Proteome of cultured mouse primary cortical neurons under insulin starvation and insulin treatment (1 to 217 of 5435)

Primary cortical neurons from mice were grown in culture and deprived of insulin. Some cultures were then given insulin for one hour, which activates insulin receptor signalling and suppresses the energy-sensing kinase AMPK. In the study, this suppression releases Pink1 mRNA from mitochondria. This page pools all of these conditions to show the overall protein content of the cultures.

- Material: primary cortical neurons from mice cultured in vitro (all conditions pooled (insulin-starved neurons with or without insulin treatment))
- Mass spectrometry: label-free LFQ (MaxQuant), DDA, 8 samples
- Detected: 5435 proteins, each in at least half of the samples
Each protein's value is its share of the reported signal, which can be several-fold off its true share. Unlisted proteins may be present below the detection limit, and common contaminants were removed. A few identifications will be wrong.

Tuba1a/Tuba3a (Tubulin alpha-1A chain): 5.1%; Actg1 (Actin, cytoplasmic 2): 4.4%; Tubb4b (Tubulin beta-4B chain): 4.1%; Ywhae (14-3-3 protein epsilon): 1.8%; H2bc4/H2bc9/H2bc18/… (Histone H2B type 1-C/E/G): 1.7%; Tubb2b (Tubulin beta-2B chain): 1.7%; H2ax (Histone H2AX): 1.5%; Eef1a1 (Elongation factor 1-alpha 1): 1.4%; H4c1 (Histone H4): 1.1%; Tubb5 (Tubulin beta-5 chain): 1%; Tubb3 (Tubulin beta-3 chain): 0.98%; H3-3a/H3-5 (Histone H3.3): 0.93%; Atp5f1b (ATP synthase F(1) complex catalytic subunit beta, mitochondrial): 0.91%.
Mdh2 (Malate dehydrogenase, mitochondrial): 0.73%; Gapdh (Glyceraldehyde-3-phosphate dehydrogenase): 0.64%; Ywhaz (14-3-3 protein zeta/delta): 0.64%; Dpysl3 (Dihydropyrimidinase-related protein 3): 0.61%; Hnrnpa1 (Heterogeneous nuclear ribonucleoprotein A1): 0.61%; Hnrnpa2b1 (Heterogeneous nuclear ribonucleoproteins A2/B1): 0.58%; Crmp1 (Dihydropyrimidinase-related protein 1): 0.56%; Npc2 (NPC intracellular cholesterol transporter 2): 0.53%; Atp5f1a (ATP synthase F(1) complex subunit alpha, mitochondrial): 0.51%; Cfl1 (Cofilin-1): 0.48%; H1-2 (Histone H1.2): 0.48%; Hnrnpk (Heterogeneous nuclear ribonucleoprotein K): 0.44%; Prdx2 (Peroxiredoxin-2): 0.43%.
Hspd1 (60 kDa heat shock protein, mitochondrial): 0.41%; Map1b (Microtubule-associated protein 1B): 0.38%; Matr3 (Matrin-3): 0.34%; Dpysl2 (Dihydropyrimidinase-related protein 2): 0.34%; Tuba1b (Tubulin alpha-1B chain): 0.33%; Ckb (Creatine kinase B-type): 0.32%; Hnrnpu (Heterogeneous nuclear ribonucleoprotein U): 0.32%; Hspa8 (Heat shock cognate 71 kDa protein): 0.31%; Basp1 (Brain acid soluble protein 1): 0.31%; Ywhaq (14-3-3 protein theta): 0.3%; Pdia3 (Protein disulfide-isomerase A3): 0.29%; Hnrnpa3 (Heterogeneous nuclear ribonucleoprotein A3): 0.28%; Ppia (Peptidyl-prolyl cis-trans isomerase A): 0.27%.
Slc25a5 (ADP/ATP translocase 2): 0.25%; Npm1 (Nucleophosmin): 0.25%; Ywhag (14-3-3 protein gamma): 0.24%; Mif (Macrophage migration inhibitory factor): 0.24%; Mtco2 (Cytochrome c oxidase subunit 2): 0.24%; Hmgn2 (Non-histone chromosomal protein HMG-17): 0.24%; H1-3 (Histone H1.3): 0.23%; Hnrnpa0 (Heterogeneous nuclear ribonucleoprotein A0): 0.23%; Rps13 (Small ribosomal subunit protein uS15): 0.23%; Dpysl5 (Dihydropyrimidinase-related protein 5): 0.23%; Arl8a (ADP-ribosylation factor-like protein 8A): 0.23%; Vcp (Transitional endoplasmic reticulum ATPase): 0.22%; Gnao1 (Guanine nucleotide-binding protein G(o) subunit alpha): 0.21%.
Gnb1 (Guanine nucleotide-binding protein G(I)/G(S)/G(T) subunit beta-1): 0.21%; Cct4 (T-complex protein 1 subunit delta): 0.21%; Acat1 (Acetyl-CoA acetyltransferase, mitochondrial): 0.21%; Pfn1 (Profilin-1): 0.2%; H1-4 (Histone H1.4): 0.2%; Hnrnph1 (Heterogeneous nuclear ribonucleoprotein H): 0.19%; Rtn4 (Reticulon-4): 0.19%; Calm3/Calm2/Calm1 (Calmodulin-3): 0.19%; Rplp1 (Large ribosomal subunit protein P1): 0.19%; Stxbp1 (Syntaxin-binding protein 1): 0.19%; Aco2 (Aconitate hydratase, mitochondrial): 0.19%; Rps7 (Small ribosomal subunit protein eS7): 0.18%; Eef2 (Elongation factor 2): 0.18%.
Pebp1 (Phosphatidylethanolamine-binding protein 1): 0.18%; Pkm (Pyruvate kinase PKM): 0.18%; Uba52/Ubb/Ubc (Ubiquitin-ribosomal protein eL40 fusion protein): 0.18%; Supt16h (FACT complex subunit SPT16): 0.18%; Gdi1 (Rab GDP dissociation inhibitor alpha): 0.18%; Mapt (Microtubule-associated protein tau): 0.18%; Dclk2 (Serine/threonine-protein kinase DCLK2): 0.18%; Uba1 (Ubiquitin-like modifier-activating enzyme 1): 0.18%; Hsp90ab1 (Heat shock protein HSP 90-beta): 0.17%; Stmn1 (Stathmin): 0.17%; Dhx9 (ATP-dependent RNA helicase A): 0.17%; Ppp2r1a (Serine/threonine-protein phosphatase 2A 65 kDa regulatory subunit A alpha isoform): 0.17%; Macroh2a1 (Core histone macro-H2A.1): 0.17%.
H1-5 (Histone H1.5): 0.17%; Sfpq (Splicing factor, proline- and glutamine-rich): 0.17%; Stmn2 (Stathmin-2): 0.17%; Gap43 (Neuromodulin): 0.16%; Dcx (Doublecortin): 0.16%; Cltc (Clathrin heavy chain 1): 0.16%; Rab1a (Ras-related protein Rab-1A): 0.16%; Atp5po (ATP synthase peripheral stalk subunit OSCP, mitochondrial): 0.16%; Arf1/Arf3 (ADP-ribosylation factor 1): 0.16%; Rtn3 (Reticulon-3): 0.15%; Ubfd1 (Ubiquitin domain-containing protein UBFD1): 0.15%; Crnkl1 (Crooked neck-like protein 1): 0.15%; Ncam1 (Neural cell adhesion molecule 1): 0.15%.
Rplp0 (Large ribosomal subunit protein uL10): 0.15%; Dclk1 (Serine/threonine-protein kinase DCLK1): 0.15%; Psip1 (PC4 and SFRS1-interacting protein): 0.14%; Rpsa (Small ribosomal subunit protein uS2): 0.14%; Vim (Vimentin): 0.14%; Gpm6a (Neuronal membrane glycoprotein M6-a): 0.14%; Hspa5 (Endoplasmic reticulum chaperone BiP): 0.14%; Marcks (Myristoylated alanine-rich C-kinase substrate): 0.14%; Rab10 (Ras-related protein Rab-10): 0.14%; Rps10: 0.14%; Ywhab (14-3-3 protein beta/alpha): 0.14%; Acat2 (Acetyl-CoA acetyltransferase, cytosolic): 0.14%; Hsp90aa1 (Heat shock protein HSP 90-alpha): 0.14%.
Dync1h1 (Cytoplasmic dynein 1 heavy chain 1): 0.14%; Ywhah (14-3-3 protein eta): 0.14%; Gatad2b (Transcriptional repressor p66-beta): 0.13%; Pdia6 (Protein disulfide-isomerase A6): 0.13%; Oxct1 (Succinyl-CoA:3-ketoacid coenzyme A transferase 1, mitochondrial): 0.13%; Gdi2 (Rab GDP dissociation inhibitor beta): 0.13%; Rps5 (Small ribosomal subunit protein uS7): 0.13%; Eno1 (Alpha-enolase): 0.13%; Cct2 (T-complex protein 1 subunit beta): 0.13%; Atp1a3 (Sodium/potassium-transporting ATPase subunit alpha-3): 0.13%; Pgam1 (Phosphoglycerate mutase 1): 0.13%; Camk2b (Calcium/calmodulin-dependent protein kinase type II subunit beta): 0.13%; Rpl31 (Large ribosomal subunit protein eL31): 0.13%.
Tkt (Transketolase): 0.12%; Marcksl1 (MARCKS-related protein): 0.12%; Ddx39b (Spliceosome RNA helicase Ddx39b): 0.12%; Hsd17b10 (3-hydroxyacyl-CoA dehydrogenase type-2): 0.12%; Nme2 (Nucleoside diphosphate kinase B): 0.12%; Hnrnpab (Heterogeneous nuclear ribonucleoprotein A/B): 0.12%; Atp5pd (ATP synthase peripheral stalk subunit d, mitochondrial): 0.12%; Dstn (Destrin): 0.12%; Myl6 (Myosin light polypeptide 6): 0.12%; Cct3 (T-complex protein 1 subunit gamma): 0.12%; Rps2 (Small ribosomal subunit protein uS5): 0.12%; Rps17 (Small ribosomal subunit protein eS17): 0.12%; Snrpe (Small nuclear ribonucleoprotein E): 0.12%.
Cbx3 (Chromobox protein homolog 3): 0.12%; H2az2/H2az1 (Histone H2A.V): 0.11%; Actr1a (Alpha-centractin): 0.11%; Slc25a4 (ADP/ATP translocase 1): 0.11%; Rps16 (Small ribosomal subunit protein uS9): 0.11%; Hnrnpl (Heterogeneous nuclear ribonucleoprotein L): 0.11%; Gnai2 (Guanine nucleotide-binding protein G(i) subunit alpha-2): 0.11%; Eif4a1 (Eukaryotic initiation factor 4A-I): 0.11%; Rps4x (Small ribosomal subunit protein eS4): 0.11%; Cs (Citrate synthase, mitochondrial): 0.11%; Fscn1 (Fascin): 0.11%; Phb1 (Prohibitin 1): 0.11%; Hnrnpd (Heterogeneous nuclear ribonucleoprotein D0): 0.11%.
Fdps (Farnesyl pyrophosphate synthase): 0.11%; Pafah1b2 (Platelet-activating factor acetylhydrolase IB subunit alpha2): 0.11%; Rab6a (Ras-related protein Rab-6A): 0.11%; Idh1 (Isocitrate dehydrogenase [NADP] cytoplasmic): 0.11%; Ppp1ca (Serine/threonine-protein phosphatase PP1-alpha catalytic subunit): 0.11%; Vdac1 (Non-selective voltage-gated ion channel VDAC1): 0.1%; Rpl3 (Large ribosomal subunit protein uL3): 0.1%; Uqcrfs1 (Cytochrome b-c1 complex subunit Rieske, mitochondrial): 0.1%; Gng2 (Guanine nucleotide-binding protein G(I)/G(S)/G(O) subunit gamma-2): 0.1%; Lmnb1 (Lamin-B1): 0.1%; Bdh1 (D-beta-hydroxybutyrate dehydrogenase, mitochondrial): 0.1%; Slc25a12 (Electrogenic aspartate/glutamate antiporter SLC25A12, mitochondrial): 0.098%; Ap2b1 (AP-2 complex subunit beta): 0.098%.
Pdgfrb (Platelet-derived growth factor receptor beta): 0.096%; Hnrnpul2 (Heterogeneous nuclear ribonucleoprotein U-like protein 2): 0.096%; Rtn1 (Reticulon-1): 0.095%; Tardbp (TAR DNA-binding protein 43): 0.095%; Dbn1 (Drebrin): 0.095%; Rps12 (Small ribosomal subunit protein eS12): 0.094%; Sucla2 (Succinate--CoA ligase [ADP-forming] subunit beta, mitochondrial): 0.094%; Pdhb (Pyruvate dehydrogenase E1 component subunit beta, mitochondrial): 0.094%; Idh3a (Isocitrate dehydrogenase [NAD] subunit alpha, mitochondrial): 0.094%; Atp5mf (ATP synthase F(0) complex subunit f, mitochondrial): 0.092%; Uchl1 (Ubiquitin carboxyl-terminal hydrolase isozyme L1): 0.092%; Tubb4a (Tubulin beta-4A chain): 0.09%; Cct5 (T-complex protein 1 subunit epsilon): 0.09%.
Rplp2 (Large ribosomal subunit protein P2): 0.09%; Fasn (Fatty acid synthase): 0.09%; Dld (Dihydrolipoyl dehydrogenase, mitochondrial): 0.089%; Ap2m1 (AP-2 complex subunit mu): 0.089%; Ncl (Nucleolin): 0.089%; Gars1 (Glycine--tRNA ligase): 0.089%; Hmgcs1 (Hydroxymethylglutaryl-CoA synthase, cytoplasmic): 0.088%; Actr3 (Actin-related protein 3): 0.088%; Cdc42 (Cell division control protein 42 homolog): 0.088%; Lrrc59 (Leucine-rich repeat-containing protein 59): 0.087%; Cct7 (T-complex protein 1 subunit eta): 0.087%; Banf1 (Barrier-to-autointegration factor): 0.087%; Kpnb1 (Importin subunit beta-1): 0.086%.
Cyb5r3 (NADH-cytochrome b5 reductase 3): 0.085%; Psmb2 (Proteasome subunit beta type-2): 0.085%; Rpl15 (Large ribosomal subunit protein eL15): 0.085%; Ptbp2 (Polypyrimidine tract-binding protein 2): 0.085%; Hdgfl2 (Hepatoma-derived growth factor-related protein 2): 0.084%; Canx (Calnexin): 0.084%; Eif4a3 (Eukaryotic initiation factor 4A-III): 0.084%; Hint1 (Adenosine 5'-monophosphoramidase HINT1): 0.084%; Uqcrc1 (Cytochrome b-c1 complex subunit 1, mitochondrial): 0.083%; Snrpd3 (Small nuclear ribonucleoprotein Sm D3): 0.083%; H2bu2/H2bc26 (H2B.U histone 2): 0.083%; Khdrbs1 (KH domain-containing, RNA-binding, signal transduction-associated protein 1): 0.082%; Hsp90b1 (Endoplasmin): 0.082%.
Hacd3 (Very-long-chain (3R)-3-hydroxyacyl-CoA dehydratase 3): 0.082%; Snap91 (Clathrin coat assembly protein AP180): 0.082%; Rps3a (Small ribosomal subunit protein eS1): 0.082%; Atp6v1a (V-type proton ATPase catalytic subunit A): 0.081%; Cct6a (T-complex protein 1 subunit zeta): 0.081%; Tcp1 (T-complex protein 1 subunit alpha): 0.081%; Atp5mg (ATP synthase F(0) complex subunit g, mitochondrial): 0.08%; Acot7 (Cytosolic acyl coenzyme A thioester hydrolase): 0.08%; Syncrip (Heterogeneous nuclear ribonucleoprotein Q): 0.08%; Hspa9 (Stress-70 protein, mitochondrial): 0.079%; Ddx17 (Probable ATP-dependent RNA helicase DDX17): 0.079%; Ddx3x/D1Pas1 (ATP-dependent RNA helicase DDX3X): 0.079%; Fabp5 (Fatty acid-binding protein 5): 0.079%.
Ganab (Neutral alpha-glucosidase AB): 0.079%; Rps26 (Small ribosomal subunit protein eS26): 0.078%; Rpl6 (Large ribosomal subunit protein eL6): 0.077%; Sptan1 (Spectrin alpha chain, non-erythrocytic 1): 0.077%; Slc25a3 (Solute carrier family 25 member 3): 0.077%; Rpl4 (Large ribosomal subunit protein uL4): 0.076%; Atp6v1b2 (V-type proton ATPase subunit B, brain isoform): 0.076%; Sfxn3 (Sideroflexin-3): 0.075%; Rpl23 (Large ribosomal subunit protein uL14): 0.074%.

Tubulins and actin head the list, followed by several 14-3-3 isoforms. Neuronal markers such as Map1b, beta-III tubulin (Tubb3), Dpysl2, Dpysl3, Crmp1 and Basp1 also rank high, as expected for immature cortical neurons in culture. Mitochondrial ATP synthase subunits, Mdh2 and Hspd1 are also prominent.